# PDAP1 – PDGFA associated protein 1, Sus scrofa

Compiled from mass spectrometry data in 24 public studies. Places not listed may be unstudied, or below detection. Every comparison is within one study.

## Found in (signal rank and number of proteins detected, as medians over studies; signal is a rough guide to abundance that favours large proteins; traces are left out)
  skeletal muscle: rank 120 of 780 (1 study)
  pancreatic ductal organoids: rank 650 of 8300 (1 study)
  endometrium: rank 730 of 5100 (1 study)
  IPEC-J2 cells (Sus scrofa with Salmonella enterica): rank 550 of 2100 (1 study)
  pancreas: rank 1000 of 6500 (2 studies, 700 to 1400)
  liver: rank 1000 of 5600 (1 study)
  lung: rank 930 of 4600 (1 study)
  fermented sausage (Sus scrofa with Lactococcus lactis): rank 660 of 1900 (1 study)
  IPEC-J2 cells: rank 680 of 2000 (1 study)
  heart left ventricle: rank 940 of 3500 (1 study)
  skeletal muscle: rank 1000 of 3000 (1 study)
  anterior pituitary cells: rank 1600 of 6400 (1 study)
  granulosa cells: rank 1300 of 3700 (2 studies, 840 to 1900)
  peripheral blood mononuclear cells: rank 1200 of 2800 (1 study)
  stomach pylorus: rank 1200 of 3000 (1 study)
  longissimus dorsi muscle: rank 1700 of 5100 (1 study)
  lung: rank 1600 of 4200 (2 studies, 1300 to 1900)
  cerebral cortex: rank 1700 of 4600 (1 study)
  duodenum: rank 1500 of 3500 (1 study)
  lung lower lobe: rank 1500 of 3200 (1 study)
  airway leukocytes: rank 1300 of 2400 (1 study)
  distal colon: rank 1500 of 3200 (1 study)
  cecum: rank 1600 of 3500 (1 study)
  lung upper lobe: rank 1500 of 2900 (1 study)
  heart: rank 1500 of 2400 (1 study)
  caudate nucleus: rank 2200 of 5100 (1 study)
  kidney: rank 1800 of 3300 (1 study)
  pituitary gland: rank 3000 of 6400 (1 study)

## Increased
  longissimus dorsi muscle of small-body Lijiang pigs; 6 months vs 0 months old, small-body Lijiang pigs: 1.7x (n=3)